Title: PF3D7_1460600 – Inner membrane complex sub-compartment protein 3, Plasmodium falciparum

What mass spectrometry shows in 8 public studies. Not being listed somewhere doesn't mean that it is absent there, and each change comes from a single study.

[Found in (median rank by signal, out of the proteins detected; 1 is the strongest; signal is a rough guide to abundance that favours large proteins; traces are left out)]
* gametocytes — rank 370 of 4300 (1 study)
* cultured cells — rank 340 of 3500 (3 studies, 300 to 940)
* cultured cells (Plasmodium falciparum with Homo sapiens) — rank 470 of 2500 (1 study)
* stage V gametocytes — rank 870 of 2300 (1 study)
* asexual blood stage (Plasmodium falciparum with Homo sapiens) — rank 1700 of 5900 (1 study)

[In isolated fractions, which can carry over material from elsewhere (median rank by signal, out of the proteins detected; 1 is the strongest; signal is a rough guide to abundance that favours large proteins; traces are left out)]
* gametocytes, 25-35% sucrose fraction — rank 100 of 1600 (1 study)
* gametocytes, 35-45% sucrose fraction — rank 330 of 1700 (1 study)
* gametocytes, 45-60% sucrose fraction — rank 450 of 1700 (1 study)

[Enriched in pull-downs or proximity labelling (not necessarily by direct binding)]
* PhIL1-BirA-GFP with biotin vs wild-type 3D7 with biotin [streptavidin pull-downs from Plasmodium falciparum PfPhIL1-BirA-GFP blood-stage parasites vs streptavidin pull-downs from Plasmodium falciparum 3D7 blood-stage parasites]: 6.4× (n=2)
* PhIL1-BirA-GFP with biotin vs wild-type 3D7 with biotin [streptavidin pull-downs from Plasmodium falciparum PfPhIL1-BirA-GFP blood-stage parasites, biotinylated peptide eluate vs streptavidin pull-downs from Plasmodium falciparum 3D7 blood-stage parasites, biotinylated peptide eluate]: 4.1× (n=2)